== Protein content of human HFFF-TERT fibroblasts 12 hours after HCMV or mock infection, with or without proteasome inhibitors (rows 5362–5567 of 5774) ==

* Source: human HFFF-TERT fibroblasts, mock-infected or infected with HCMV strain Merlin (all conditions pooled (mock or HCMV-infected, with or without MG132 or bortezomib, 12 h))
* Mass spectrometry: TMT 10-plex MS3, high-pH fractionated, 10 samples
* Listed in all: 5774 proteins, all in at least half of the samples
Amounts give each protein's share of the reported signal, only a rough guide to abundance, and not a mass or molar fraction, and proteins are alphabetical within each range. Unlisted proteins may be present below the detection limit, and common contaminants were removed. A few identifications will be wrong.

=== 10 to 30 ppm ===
{"symbol": "ABI2", "accession": "Q9NYB9", "organism": "Homo sapiens"}
{"symbol": "ACVR1", "accession": "Q04771", "organism": "Homo sapiens"}
{"symbol": "ADAM12", "accession": "O43184", "organism": "Homo sapiens"}
{"symbol": "AFF1", "accession": "P51825", "organism": "Homo sapiens"}
{"symbol": "AKT1S1", "accession": "Q96B36", "organism": "Homo sapiens"}
{"symbol": "ALPK2", "accession": "Q86TB3", "organism": "Homo sapiens"}
{"symbol": "AMOTL2", "accession": "Q9Y2J4", "organism": "Homo sapiens"}
{"symbol": "ANKLE2", "accession": "Q86XL3", "organism": "Homo sapiens"}
{"symbol": "ARHGAP26", "accession": "Q9UNA1", "organism": "Homo sapiens"}
{"symbol": "ARHGAP32", "accession": "A7KAX9", "organism": "Homo sapiens"}
{"symbol": "ARL2BP", "accession": "Q9Y2Y0", "organism": "Homo sapiens"}
{"symbol": "ARRDC1", "accession": "Q8N5I2", "organism": "Homo sapiens"}
{"symbol": "ATP11B", "accession": "Q9Y2G3", "organism": "Homo sapiens"}
{"symbol": "ATRN", "accession": "O75882", "organism": "Homo sapiens"}
{"symbol": "BACH1", "accession": "O14867", "organism": "Homo sapiens"}
{"symbol": "BLOC1S3", "accession": "Q6QNY0", "organism": "Homo sapiens"}
{"symbol": "BLOC1S6", "accession": "Q9UL45", "organism": "Homo sapiens"}
{"symbol": "BMAL1", "accession": "O00327", "organism": "Homo sapiens"}
{"symbol": "BTBD9", "accession": "Q96Q07", "organism": "Homo sapiens"}
{"symbol": "BTG3", "accession": "Q14201", "organism": "Homo sapiens"}
{"symbol": "CALCOCO2", "accession": "Q13137", "organism": "Homo sapiens"}
{"symbol": "CAPS", "accession": "Q13938", "organism": "Homo sapiens"}
{"symbol": "CCDC86", "accession": "Q9H6F5", "organism": "Homo sapiens"}
{"symbol": "CCM2", "accession": "Q9BSQ5", "organism": "Homo sapiens"}
{"symbol": "CD276", "accession": "Q5ZPR3", "organism": "Homo sapiens"}
{"symbol": "CD46", "accession": "P15529", "organism": "Homo sapiens"}
{"symbol": "CD55", "accession": "P08174", "organism": "Homo sapiens"}
{"symbol": "CDKN2A", "accession": "P42771", "organism": "Homo sapiens"}
{"symbol": "CEPT1", "accession": "Q9Y6K0", "organism": "Homo sapiens"}
{"symbol": "CHMP6", "accession": "Q96FZ7", "organism": "Homo sapiens"}
{"symbol": "CITED2", "accession": "Q99967", "organism": "Homo sapiens"}
{"symbol": "CLDND1", "accession": "Q9NY35", "organism": "Homo sapiens"}
{"symbol": "CNNM3", "accession": "Q8NE01", "organism": "Homo sapiens"}
{"symbol": "COG8", "accession": "Q96MW5", "organism": "Homo sapiens"}
{"symbol": "COL16A1", "accession": "Q07092", "organism": "Homo sapiens"}
{"symbol": "COQ10B", "accession": "Q9H8M1", "organism": "Homo sapiens"}
{"symbol": "COQ5", "accession": "Q5HYK3", "organism": "Homo sapiens"}
{"symbol": "CRTC2", "accession": "Q53ET0", "organism": "Homo sapiens"}
{"symbol": "DCAF16", "accession": "Q9NXF7", "organism": "Homo sapiens"}
{"symbol": "DCUN1D5", "accession": "Q9BTE7", "organism": "Homo sapiens"}
{"symbol": "DDX60L", "accession": "Q5H9U9", "organism": "Homo sapiens"}
{"symbol": "DHTKD1", "accession": "Q96HY7", "organism": "Homo sapiens"}
{"symbol": "DNAJC25", "accession": "Q9H1X3", "organism": "Homo sapiens"}
{"symbol": "DRAP1", "accession": "Q14919", "organism": "Homo sapiens"}
{"symbol": "DTX3L", "accession": "Q8TDB6", "organism": "Homo sapiens"}
{"symbol": "DUSP4", "accession": "Q13115", "organism": "Homo sapiens"}
{"symbol": "EBF1", "accession": "Q9UH73", "organism": "Homo sapiens"}
{"symbol": "EEIG2", "accession": "Q5T8I3", "organism": "Homo sapiens"}
{"symbol": "EIF4EBP2", "accession": "Q13542", "organism": "Homo sapiens"}
{"symbol": "ELMOD2", "accession": "Q8IZ81", "organism": "Homo sapiens"}
{"symbol": "EPHB4", "accession": "P54760", "organism": "Homo sapiens"}
{"symbol": "ERGIC2", "accession": "Q96RQ1", "organism": "Homo sapiens"}
{"symbol": "EXOSC4", "accession": "Q9NPD3", "organism": "Homo sapiens"}
{"symbol": "EXTL2", "accession": "Q9UBQ6", "organism": "Homo sapiens"}
{"symbol": "FABP4", "accession": "P15090", "organism": "Homo sapiens"}
{"symbol": "FBXL12", "accession": "Q9NXK8", "organism": "Homo sapiens"}
{"symbol": "FBXW8", "accession": "Q8N3Y1", "organism": "Homo sapiens"}
{"symbol": "FGFR1OP2", "accession": "Q9NVK5", "organism": "Homo sapiens"}
{"symbol": "FMN1", "accession": "Q68DA7", "organism": "Homo sapiens"}
{"symbol": "FOXP1", "accession": "Q9H334", "organism": "Homo sapiens"}
{"symbol": "FST", "accession": "P19883", "organism": "Homo sapiens"}
{"symbol": "GAA", "accession": "P10253", "organism": "Homo sapiens"}
{"symbol": "GAS2L1", "accession": "Q99501", "organism": "Homo sapiens"}
{"symbol": "GATAD1", "accession": "Q8WUU5", "organism": "Homo sapiens"}
{"symbol": "GEMIN7", "accession": "Q9H840", "organism": "Homo sapiens"}
{"symbol": "GGCT", "accession": "O75223", "organism": "Homo sapiens"}
{"symbol": "GOLIM4", "accession": "O00461", "organism": "Homo sapiens"}
{"symbol": "GRAMD1B", "accession": "Q3KR37", "organism": "Homo sapiens"}
{"symbol": "GRB10", "accession": "Q13322", "organism": "Homo sapiens"}
{"symbol": "GSKIP", "accession": "Q9P0R6", "organism": "Homo sapiens"}
{"symbol": "HBP1", "accession": "O60381", "organism": "Homo sapiens"}
{"symbol": "HIRA", "accession": "P54198", "organism": "Homo sapiens"}
{"symbol": "HSD17B14", "accession": "Q9BPX1", "organism": "Homo sapiens"}
{"symbol": "HYI", "accession": "Q5T013", "organism": "Homo sapiens"}
{"symbol": "ICA1L", "accession": "Q8NDH6", "organism": "Homo sapiens"}
{"symbol": "INPP4A", "accession": "Q96PE3", "organism": "Homo sapiens"}
{"symbol": "JAG1", "accession": "P78504", "organism": "Homo sapiens"}
{"symbol": "KATNAL1", "accession": "Q9BW62", "organism": "Homo sapiens"}
{"symbol": "KDM3A", "accession": "Q9Y4C1", "organism": "Homo sapiens"}
{"symbol": "KIF7", "accession": "Q2M1P5", "organism": "Homo sapiens"}
{"symbol": "KIFC1", "accession": "Q9BW19", "organism": "Homo sapiens"}
{"symbol": "KLHDC2", "accession": "Q9Y2U9", "organism": "Homo sapiens"}
{"symbol": "KLHL7", "accession": "Q8IXQ5", "organism": "Homo sapiens"}
{"symbol": "KPNA5", "accession": "O15131", "organism": "Homo sapiens"}
{"symbol": "KTI12", "accession": "Q96EK9", "organism": "Homo sapiens"}
{"symbol": "LDAH", "accession": "Q9H6V9", "organism": "Homo sapiens"}
{"symbol": "LIMS2", "accession": "Q7Z4I7", "organism": "Homo sapiens"}
{"symbol": "LOXL3", "accession": "P58215", "organism": "Homo sapiens"}
{"symbol": "LPGAT1", "accession": "Q92604", "organism": "Homo sapiens"}
{"symbol": "LRP10", "accession": "Q7Z4F1", "organism": "Homo sapiens"}
{"symbol": "LSM14A", "accession": "Q8ND56", "organism": "Homo sapiens"}
{"symbol": "MAPK8", "accession": "P45983", "organism": "Homo sapiens"}
{"symbol": "MBOAT7", "accession": "Q96N66", "organism": "Homo sapiens"}
{"symbol": "MCUR1", "accession": "Q96AQ8", "organism": "Homo sapiens"}
{"symbol": "MECR", "accession": "Q9BV79", "organism": "Homo sapiens"}
{"symbol": "Mgu", "accession": "P10746", "organism": "Homo sapiens"}
{"symbol": "MINK1", "accession": "Q8N4C8", "organism": "Homo sapiens"}
{"symbol": "MRC1", "accession": "P22897", "organism": "Homo sapiens"}
{"symbol": "NAPRT", "accession": "Q6XQN6", "organism": "Homo sapiens"}
{"symbol": "NFIL3", "accession": "Q16649", "organism": "Homo sapiens"}
{"symbol": "NFKBIE", "accession": "O00221", "organism": "Homo sapiens"}
{"symbol": "NFYB", "accession": "P25208", "organism": "Homo sapiens"}
{"symbol": "NHEJ1", "accession": "Q9H9Q4", "organism": "Homo sapiens"}
{"symbol": "NOMO1", "accession": "Q15155", "organism": "Homo sapiens"}
{"symbol": "NSMCE3", "accession": "Q96MG7", "organism": "Homo sapiens"}
{"symbol": "OSTC", "accession": "Q9NRP0", "organism": "Homo sapiens"}
{"symbol": "OXSM", "accession": "Q9NWU1", "organism": "Homo sapiens"}
{"symbol": "PAAF1", "accession": "Q9BRP4", "organism": "Homo sapiens"}
{"symbol": "PANK3", "accession": "Q9H999", "organism": "Homo sapiens"}
{"symbol": "PCDHGB2", "accession": "Q9Y5G2", "organism": "Homo sapiens"}
{"symbol": "PCF11", "accession": "O94913", "organism": "Homo sapiens"}
{"symbol": "PCID2", "accession": "Q5JVF3", "organism": "Homo sapiens"}
{"symbol": "PCNP", "accession": "Q8WW12", "organism": "Homo sapiens"}
{"symbol": "PDE1C", "accession": "Q14123", "organism": "Homo sapiens"}
{"symbol": "PDZRN3", "accession": "Q9UPQ7", "organism": "Homo sapiens"}
{"symbol": "PECR", "accession": "Q9BY49", "organism": "Homo sapiens"}
{"symbol": "PEG10", "accession": "Q86TG7", "organism": "Homo sapiens"}
{"symbol": "PHKA2", "accession": "P46019", "organism": "Homo sapiens"}
{"symbol": "PHYH", "accession": "O14832", "organism": "Homo sapiens"}
{"symbol": "PLCD4", "accession": "Q9BRC7", "organism": "Homo sapiens"}
{"symbol": "PLCXD3", "accession": "Q63HM9", "organism": "Homo sapiens"}
{"symbol": "POGLUT2", "accession": "Q6UW63", "organism": "Homo sapiens"}
{"symbol": "POMGNT1", "accession": "Q8WZA1", "organism": "Homo sapiens"}
{"symbol": "POT1", "accession": "Q9NUX5", "organism": "Homo sapiens"}
{"symbol": "PPP1R37", "accession": "O75864", "organism": "Homo sapiens"}
{"symbol": "PPP2R2D", "accession": "Q66LE6", "organism": "Homo sapiens"}
{"symbol": "PRMT2", "accession": "P55345", "organism": "Homo sapiens"}
{"symbol": "PRMT9", "accession": "Q6P2P2", "organism": "Homo sapiens"}
{"symbol": "PRNP", "accession": "P04156", "organism": "Homo sapiens"}
{"symbol": "PRR5", "accession": "P85299", "organism": "Homo sapiens"}
{"symbol": "PSMG4", "accession": "Q5JS54", "organism": "Homo sapiens"}
{"symbol": "PTGIS", "accession": "Q16647", "organism": "Homo sapiens"}
{"symbol": "PTPRA", "accession": "P18433", "organism": "Homo sapiens"}
{"symbol": "RAB11FIP2", "accession": "Q7L804", "organism": "Homo sapiens"}
{"symbol": "RAB24", "accession": "Q969Q5", "organism": "Homo sapiens"}
{"symbol": "RBMXL3", "accession": "Q8N7X1", "organism": "Homo sapiens"}
{"symbol": "REEP3", "accession": "Q6NUK4", "organism": "Homo sapiens"}
{"symbol": "RIN2", "accession": "Q8WYP3", "organism": "Homo sapiens"}
{"symbol": "RIOK1", "accession": "Q9BRS2", "organism": "Homo sapiens"}
{"symbol": "RNF114", "accession": "Q9Y508", "organism": "Homo sapiens"}
{"symbol": "RNF13", "accession": "O43567", "organism": "Homo sapiens"}
{"symbol": "RNF150", "accession": "Q9ULK6", "organism": "Homo sapiens"}
{"symbol": "RNF25", "accession": "Q96BH1", "organism": "Homo sapiens"}
{"symbol": "RPAP1", "accession": "Q9BWH6", "organism": "Homo sapiens"}
{"symbol": "RSRC2", "accession": "Q7L4I2", "organism": "Homo sapiens"}
{"symbol": "RUNX2", "accession": "Q13950", "organism": "Homo sapiens"}
{"symbol": "SDSL", "accession": "Q96GA7", "organism": "Homo sapiens"}
{"symbol": "SECTM1", "accession": "Q8WVN6", "organism": "Homo sapiens"}
{"symbol": "SESN2", "accession": "P58004", "organism": "Homo sapiens"}
{"symbol": "SESTD1", "accession": "Q86VW0", "organism": "Homo sapiens"}
{"symbol": "SGCB", "accession": "Q16585", "organism": "Homo sapiens"}
{"symbol": "SGCE", "accession": "O43556", "organism": "Homo sapiens"}
{"symbol": "SGTB", "accession": "Q96EQ0", "organism": "Homo sapiens"}
{"symbol": "SH3D19", "accession": "Q5HYK7", "organism": "Homo sapiens"}
{"symbol": "SHCBP1", "accession": "Q8NEM2", "organism": "Homo sapiens"}
{"symbol": "SIAE", "accession": "Q9HAT2", "organism": "Homo sapiens"}
{"symbol": "SKI", "accession": "P12755", "organism": "Homo sapiens"}
{"symbol": "SLC1A4", "accession": "P43007", "organism": "Homo sapiens"}
{"symbol": "SLC39A14", "accession": "Q15043", "organism": "Homo sapiens"}
{"symbol": "SLC39A7", "accession": "Q92504", "organism": "Homo sapiens"}
{"symbol": "SLIRP", "accession": "Q9GZT3", "organism": "Homo sapiens"}
{"symbol": "SLIT3", "accession": "O75094", "organism": "Homo sapiens"}
{"symbol": "SMAD5", "accession": "Q99717", "organism": "Homo sapiens"}
{"symbol": "SNX15", "accession": "Q9NRS6", "organism": "Homo sapiens"}
{"symbol": "SNX24", "accession": "Q9Y343", "organism": "Homo sapiens"}
{"symbol": "SPG11", "accession": "Q96JI7", "organism": "Homo sapiens"}
{"symbol": "SPG7", "accession": "Q9UQ90", "organism": "Homo sapiens"}
{"symbol": "SPRYD7", "accession": "Q5W111", "organism": "Homo sapiens"}
{"symbol": "SURF6", "accession": "O75683", "organism": "Homo sapiens"}
{"symbol": "SYTL2", "accession": "Q9HCH5", "organism": "Homo sapiens"}
{"symbol": "TAF2", "accession": "Q6P1X5", "organism": "Homo sapiens"}
{"symbol": "TATDN2", "accession": "Q93075", "organism": "Homo sapiens"}
{"symbol": "TBPL1", "accession": "P62380", "organism": "Homo sapiens"}
{"symbol": "TBRG1", "accession": "Q3YBR2", "organism": "Homo sapiens"}
{"symbol": "TCF20", "accession": "Q9UGU0", "organism": "Homo sapiens"}
{"symbol": "TCP11L2", "accession": "Q8N4U5", "organism": "Homo sapiens"}
{"symbol": "TFAP2A", "accession": "P05549", "organism": "Homo sapiens"}
{"symbol": "TFAP2C", "accession": "Q92754", "organism": "Homo sapiens"}
{"symbol": "TMEM120A", "accession": "Q9BXJ8", "organism": "Homo sapiens"}
{"symbol": "TMEM128", "accession": "Q5BJH2", "organism": "Homo sapiens"}
{"symbol": "TOB2", "accession": "Q14106", "organism": "Homo sapiens"}
{"symbol": "TOM1L2", "accession": "Q6ZVM7", "organism": "Homo sapiens"}
{"symbol": "TRAPPC10", "accession": "P48553", "organism": "Homo sapiens"}
{"symbol": "TRIB3", "accession": "Q96RU7", "organism": "Homo sapiens"}
{"symbol": "TRIM27", "accession": "P14373", "organism": "Homo sapiens"}
{"symbol": "TRIM35", "accession": "Q9UPQ4", "organism": "Homo sapiens"}
{"symbol": "TRX1", "accession": "F5HA93", "organism": "Human cytomegalovirus"}
{"symbol": "TSR3", "accession": "Q9UJK0", "organism": "Homo sapiens"}
{"symbol": "TTI2", "accession": "Q6NXR4", "organism": "Homo sapiens"}
{"symbol": "TUBGCP4", "accession": "Q9UGJ1", "organism": "Homo sapiens"}
{"symbol": "UBE2E1", "accession": "P51965", "organism": "Homo sapiens"}
{"symbol": "UBE2H", "accession": "P62256", "organism": "Homo sapiens"}
{"symbol": "UBQLN4", "accession": "Q9NRR5", "organism": "Homo sapiens"}
{"symbol": "UL41A", "accession": "F5HFG3", "organism": "Human cytomegalovirus"}
{"symbol": "ULBP3", "accession": "Q9BZM4", "organism": "Homo sapiens"}
{"symbol": "VWA5A", "accession": "O00534", "organism": "Homo sapiens"}
{"symbol": "WARS2", "accession": "Q9UGM6", "organism": "Homo sapiens"}
{"symbol": "WRAP53", "accession": "Q9BUR4", "organism": "Homo sapiens"}
{"symbol": "YJU2B", "accession": "P13994", "organism": "Homo sapiens"}
{"symbol": "YPEL5", "accession": "P62699", "organism": "Homo sapiens"}
{"symbol": "ZBTB10", "accession": "Q96DT7", "organism": "Homo sapiens"}
{"symbol": "ZDHHC20", "accession": "Q5W0Z9", "organism": "Homo sapiens"}
{"symbol": "ZNF143", "accession": "P52747", "organism": "Homo sapiens"}
{"symbol": "ZNF24", "accession": "P17028", "organism": "Homo sapiens"}
{"symbol": "ZNF395", "accession": "Q9H8N7", "organism": "Homo sapiens"}
{"symbol": "ZNF629", "accession": "Q9UEG4", "organism": "Homo sapiens"}